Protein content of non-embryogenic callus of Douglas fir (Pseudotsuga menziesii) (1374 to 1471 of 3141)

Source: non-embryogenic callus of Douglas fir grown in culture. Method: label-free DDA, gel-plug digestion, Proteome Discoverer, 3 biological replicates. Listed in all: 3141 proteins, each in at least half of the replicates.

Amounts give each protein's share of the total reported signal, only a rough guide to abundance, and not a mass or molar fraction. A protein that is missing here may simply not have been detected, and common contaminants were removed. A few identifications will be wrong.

{"Rank": 1374, "Gene or accession": "PSME_00043823-RA", "Description": "mavicyanin-like", "Amount (ppm)": 110}
{"Rank": 1375, "Gene or accession": "PSME_00020790-RA", "Description": "ATP-dependent Clp protease proteolytic subunit-related protein 3, chloroplastic", "Amount (ppm)": 110}
{"Rank": 1376, "Gene or accession": "PSME_00047559-RA", "Description": "cationic peroxidase 1-like", "Amount (ppm)": 100}
{"Rank": 1377, "Gene or accession": "PSME_00049802-RA", "Description": "UDP-glycosyltransferase 92A1", "Amount (ppm)": 100}
{"Rank": 1378, "Gene or accession": "PSME_00041799-RA", "Description": "LOW QUALITY PROTEIN: glutamate decarboxylase", "Amount (ppm)": 100}
{"Rank": 1379, "Gene or accession": "PSME_00006943-RA", "Description": "caffeoyl-CoA O-methyltransferase 1", "Amount (ppm)": 100}
{"Rank": 1380, "Gene or accession": "PSME_00042707-RA", "Description": "gibberellic acid methyltransferase 2", "Amount (ppm)": 100}
{"Rank": 1381, "Gene or accession": "PSME_00044004-RA", "Description": "nitrogen regulatory protein P-II homolog", "Amount (ppm)": 100}
{"Rank": 1382, "Gene or accession": "PSME_00015702-RA", "Description": "probable trans-2-enoyl-CoA reductase, mitochondrial", "Amount (ppm)": 100}
{"Rank": 1383, "Gene or accession": "PSME_00005937-RA", "Description": "calnexin homolog", "Amount (ppm)": 100}
{"Rank": 1384, "Gene or accession": "PSME_00050248-RA", "Description": "Sar1-family small GTPase", "Amount (ppm)": 100}
{"Rank": 1385, "Gene or accession": "PSME_00009637-RA", "Description": "glutathione S-transferase F10-like", "Amount (ppm)": 100}
{"Rank": 1386, "Gene or accession": "PSME_00047800-RA", "Description": "Nucleolar RNA-binding Nop10p family protein", "Amount (ppm)": 100}
{"Rank": 1387, "Gene or accession": "PSME_00008314-RA", "Description": "probable pectinesterase/pectinesterase inhibitor 51", "Amount (ppm)": 100}
{"Rank": 1388, "Gene or accession": "PSME_00022661-RA", "Description": "ATP-dependent Clp protease proteolytic subunit 6, chloroplastic", "Amount (ppm)": 100}
{"Rank": 1389, "Gene or accession": "PSME_00035217-RA", "Description": "cell division cycle protein 48 homolog", "Amount (ppm)": 100}
{"Rank": 1390, "Gene or accession": "PSME_00017503-RA", "Description": "eukaryotic translation initiation factor 4E-1-like", "Amount (ppm)": 100}
{"Rank": 1391, "Gene or accession": "PSME_00055308-RA", "Description": "dynamin-2A-like", "Amount (ppm)": 100}
{"Rank": 1392, "Gene or accession": "PSME_00010825-RA", "Description": "methylcrotonoyl-CoA carboxylase beta chain, mitochondrial", "Amount (ppm)": 100}
{"Rank": 1393, "Gene or accession": "PSME_00028016-RA", "Description": "2-alkenal reductase (NADP(+)-dependent)-like", "Amount (ppm)": 100}
{"Rank": 1394, "Gene or accession": "PSME_00048624-RA", "Description": "transmembrane emp24 domain-containing protein p24beta3", "Amount (ppm)": 100}
{"Rank": 1395, "Gene or accession": "PSME_00004498-RA", "Description": "coatomer subunit beta'-1-like isoform X1", "Amount (ppm)": 100}
{"Rank": 1396, "Gene or accession": "PSME_00034246-RA", "Description": "phosphoglucan phosphatase LSF1, chloroplastic", "Amount (ppm)": 100}
{"Rank": 1397, "Gene or accession": "PSME_00012769-RA", "Description": "2-alkenal reductase (NADP(+)-dependent)-like", "Amount (ppm)": 100}
{"Rank": 1398, "Gene or accession": "PSME_00003779-RA", "Description": "protein SSUH2 homolog isoform X1", "Amount (ppm)": 100}
{"Rank": 1399, "Gene or accession": "PSME_00038701-RA", "Description": "farnesyl pyrophosphate synthase 1-like", "Amount (ppm)": 100}
{"Rank": 1400, "Gene or accession": "PSME_00029376-RA", "Description": "lipoxygenase 6, chloroplastic", "Amount (ppm)": 100}
{"Rank": 1401, "Gene or accession": "PSME_00017072-RA", "Description": "proteasome subunit alpha type, putative", "Amount (ppm)": 100}
{"Rank": 1402, "Gene or accession": "PSME_00026047-RA", "Description": "disease resistance response protein 206", "Amount (ppm)": 100}
{"Rank": 1403, "Gene or accession": "PSME_00006062-RA", "Description": "116 kDa U5 small nuclear ribonucleoprotein component", "Amount (ppm)": 100}
{"Rank": 1404, "Gene or accession": "PSME_00022277-RA", "Description": "2-oxoglutarate (2OG) and Fe(II)-dependent oxygenase superfamily protei", "Amount (ppm)": 100}
{"Rank": 1405, "Gene or accession": "PSME_00019162-RA", "Description": "probable L-ascorbate peroxidase 6, chloroplastic isoform X1", "Amount (ppm)": 100}
{"Rank": 1406, "Gene or accession": "PSME_00009971-RA", "Description": "Maternal effect embryo arrest 18", "Amount (ppm)": 100}
{"Rank": 1407, "Gene or accession": "PSME_00028527-RA", "Description": "lysosomal Pro-X carboxypeptidase isoform X1", "Amount (ppm)": 100}
{"Rank": 1408, "Gene or accession": "PSME_00021528-RA", "Description": "cytochrome b5", "Amount (ppm)": 100}
{"Rank": 1409, "Gene or accession": "PSME_00012569-RA", "Description": "Chain A family protein", "Amount (ppm)": 100}
{"Rank": 1410, "Gene or accession": "PSME_00056021-RA", "Description": "eukaryotic translation elongation factor, putative", "Amount (ppm)": 100}
{"Rank": 1411, "Gene or accession": "PSME_00018464-RA", "Description": "malate dehydrogenase", "Amount (ppm)": 100}
{"Rank": 1412, "Gene or accession": "PSME_00045933-RA", "Description": "urease accessory protein G isoform X1", "Amount (ppm)": 100}
{"Rank": 1413, "Gene or accession": "PSME_00010533-RA", "Description": "60S ribosomal protein L18-2-like", "Amount (ppm)": 100}
{"Rank": 1414, "Gene or accession": "PSME_00001524-RA", "Description": "serine/threonine-protein phosphatase 6 regulatory subunit 3 isoform X3", "Amount (ppm)": 100}
{"Rank": 1415, "Gene or accession": "PSME_00020210-RA", "Description": "putative glucose-6-phosphate 1-epimerase", "Amount (ppm)": 100}
{"Rank": 1416, "Gene or accession": "PSME_00055390-RA", "Description": "plastocyanin-like domain protein", "Amount (ppm)": 100}
{"Rank": 1417, "Gene or accession": "PSME_00023453-RA", "Description": "probable protein phosphatase 2C 55", "Amount (ppm)": 100}
{"Rank": 1418, "Gene or accession": "PSME_00032877-RA", "Description": "probable aldo-keto reductase 1 isoform X2", "Amount (ppm)": 100}
{"Rank": 1419, "Gene or accession": "PSME_00035677-RA", "Description": "aldehyde dehydrogenase family 2 member C4 isoform X2", "Amount (ppm)": 100}
{"Rank": 1420, "Gene or accession": "PSME_00003605-RA", "Description": "asparagine--tRNA ligase, cytoplasmic 1 isoform X2", "Amount (ppm)": 99}
{"Rank": 1421, "Gene or accession": "PSME_00012043-RA", "Description": "aldose 1-epimerase family protein", "Amount (ppm)": 99}
{"Rank": 1422, "Gene or accession": "PSME_00032374-RA", "Description": "UDP-D-apiose/UDP-D-xylose synthase 2", "Amount (ppm)": 99}
{"Rank": 1423, "Gene or accession": "PSME_00021405-RA", "Description": "uridylyltransferase-related family protein", "Amount (ppm)": 99}
{"Rank": 1424, "Gene or accession": "PSME_00049168-RA", "Description": "UBA and UBX domain-containing protein At4g15410", "Amount (ppm)": 99}
{"Rank": 1425, "Gene or accession": "PSME_00029161-RA", "Description": "DNA repair protein recA homolog 3, mitochondrial isoform X1", "Amount (ppm)": 99}
{"Rank": 1426, "Gene or accession": "PSME_00008320-RA", "Description": "probable pectinesterase/pectinesterase inhibitor 51", "Amount (ppm)": 98}
{"Rank": 1427, "Gene or accession": "PSME_00013834-RA", "Description": "probable glutamate dehydrogenase 3", "Amount (ppm)": 98}
{"Rank": 1428, "Gene or accession": "PSME_00011639-RA", "Description": "LOW QUALITY PROTEIN: CO(2)-response secreted protease", "Amount (ppm)": 98}
{"Rank": 1429, "Gene or accession": "PSME_00030153-RA", "Description": "lysosomal beta glucosidase-like", "Amount (ppm)": 98}
{"Rank": 1430, "Gene or accession": "PSME_00030932-RA", "Description": "probable serine/threonine-protein kinase At5g41260", "Amount (ppm)": 98}
{"Rank": 1431, "Gene or accession": "PSME_00007744-RA", "Description": "probable inactive receptor kinase At5g10020", "Amount (ppm)": 98}
{"Rank": 1432, "Gene or accession": "PSME_00041811-RA", "Description": "serine/threonine-protein phosphatase BSL3", "Amount (ppm)": 98}
{"Rank": 1433, "Gene or accession": "PSME_00006163-RA", "Description": "AAA-type ATPase family protein", "Amount (ppm)": 98}
{"Rank": 1434, "Gene or accession": "PSME_00042423-RA", "Description": "60S ribosomal protein L10", "Amount (ppm)": 98}
{"Rank": 1435, "Gene or accession": "PSME_00001605-RA", "Description": "40S ribosomal protein S8-like", "Amount (ppm)": 98}
{"Rank": 1436, "Gene or accession": "PSME_00039667-RA", "Description": "Uncharacterized protein TCM_010459", "Amount (ppm)": 98}
{"Rank": 1437, "Gene or accession": "PSME_00018936-RA", "Description": "probable rhamnose biosynthetic enzyme 1", "Amount (ppm)": 98}
{"Rank": 1438, "Gene or accession": "PSME_00040287-RA", "Description": "26S proteasome non-ATPase regulatory subunit 1 homolog A-like", "Amount (ppm)": 97}
{"Rank": 1439, "Gene or accession": "PSME_00045480-RA", "Description": "mannose-1-phosphate guanylyltransferase 1-like isoform X1", "Amount (ppm)": 97}
{"Rank": 1440, "Gene or accession": "PSME_00008384-RA", "Description": "eukaryotic translation initiation factor 3 subunit M", "Amount (ppm)": 97}
{"Rank": 1441, "Gene or accession": "PSME_00052708-RA", "Description": "not_annotated", "Amount (ppm)": 97}
{"Rank": 1442, "Gene or accession": "PSME_00042146-RA", "Description": "nascent polypeptide-associated complex subunit alpha-like protein 1", "Amount (ppm)": 97}
{"Rank": 1443, "Gene or accession": "PSME_00006942-RA", "Description": "caffeoyl-CoA O-methyltransferase", "Amount (ppm)": 97}
{"Rank": 1444, "Gene or accession": "PSME_00026856-RA", "Description": "prostaglandin E synthase 2", "Amount (ppm)": 97}
{"Rank": 1445, "Gene or accession": "PSME_00048381-RA", "Description": "glycine-rich RNA-binding protein 3, mitochondrial-like", "Amount (ppm)": 97}
{"Rank": 1446, "Gene or accession": "PSME_00018460-RA", "Description": "Plant basic secretory protein (BSP) family protein", "Amount (ppm)": 97}
{"Rank": 1447, "Gene or accession": "PSME_00048339-RA", "Description": "small heat shock protein", "Amount (ppm)": 97}
{"Rank": 1448, "Gene or accession": "PSME_00026778-RA", "Description": "multiple organellar RNA editing factor 2, chloroplastic-like", "Amount (ppm)": 97}
{"Rank": 1449, "Gene or accession": "PSME_00018319-RA", "Description": "peptidyl-prolyl cis-trans isomerase NIMA-interacting 4", "Amount (ppm)": 97}
{"Rank": 1450, "Gene or accession": "PSME_00038868-RA", "Description": "beta-ureidopropionase", "Amount (ppm)": 97}
{"Rank": 1451, "Gene or accession": "PSME_00002992-RA", "Description": "eukaryotic translation initiation factor 2 subunit beta isoform X1", "Amount (ppm)": 96}
{"Rank": 1452, "Gene or accession": "PSME_00002358-RA", "Description": "phosphoenolpyruvate carboxykinase", "Amount (ppm)": 96}
{"Rank": 1453, "Gene or accession": "PSME_00037362-RA", "Description": "26S proteasome regulatory subunit 4 homolog A", "Amount (ppm)": 96}
{"Rank": 1454, "Gene or accession": "PSME_00031944-RA", "Description": "not_annotated", "Amount (ppm)": 96}
{"Rank": 1455, "Gene or accession": "PSME_00041582-RA", "Description": "protein FAM188A", "Amount (ppm)": 96}
{"Rank": 1456, "Gene or accession": "PSME_00040148-RA", "Description": "pyridoxal biosynthesis protein PDX1.3", "Amount (ppm)": 96}
{"Rank": 1457, "Gene or accession": "PSME_00002158-RA", "Description": "DNA replication licensing factor MCM4", "Amount (ppm)": 96}
{"Rank": 1458, "Gene or accession": "PSME_00025197-RA", "Description": "protein notum homolog", "Amount (ppm)": 96}
{"Rank": 1459, "Gene or accession": "PSME_00000974-RA", "Description": "signal recognition particle receptor subunit beta-like", "Amount (ppm)": 96}
{"Rank": 1460, "Gene or accession": "PSME_00003421-RA", "Description": "cytochrome c", "Amount (ppm)": 96}
{"Rank": 1461, "Gene or accession": "PSME_00003039-RA", "Description": "probable aquaporin PIP2-2", "Amount (ppm)": 95}
{"Rank": 1462, "Gene or accession": "PSME_00028035-RA", "Description": "actin cytoskeleton-regulatory complex protein PAN1", "Amount (ppm)": 95}
{"Rank": 1463, "Gene or accession": "PSME_00014795-RA", "Description": "ubiquitin-conjugating enzyme E2 variant 1D", "Amount (ppm)": 95}
{"Rank": 1464, "Gene or accession": "PSME_00006668-RA", "Description": "nuclear pore complex protein NUP155", "Amount (ppm)": 95}
{"Rank": 1465, "Gene or accession": "PSME_00043898-RA", "Description": "L-arabinokinase", "Amount (ppm)": 95}
{"Rank": 1466, "Gene or accession": "PSME_00000674-RA", "Description": "beta-galactosidase 8", "Amount (ppm)": 95}
{"Rank": 1467, "Gene or accession": "PSME_00002092-RA", "Description": "heat shock protein 83-like", "Amount (ppm)": 95}
{"Rank": 1468, "Gene or accession": "PSME_00006654-RA", "Description": "3-ketoacyl-CoA thiolase 2, peroxisomal", "Amount (ppm)": 95}
{"Rank": 1469, "Gene or accession": "PSME_00008602-RA", "Description": "elongation factor TuB, chloroplastic", "Amount (ppm)": 95}
{"Rank": 1470, "Gene or accession": "PSME_00009817-RA", "Description": "replication factor C subunit 2", "Amount (ppm)": 95}
{"Rank": 1471, "Gene or accession": "PSME_00004228-RA", "Description": "ferredoxin-dependent glutamate synthase, chloroplastic isoform X1", "Amount (ppm)": 95}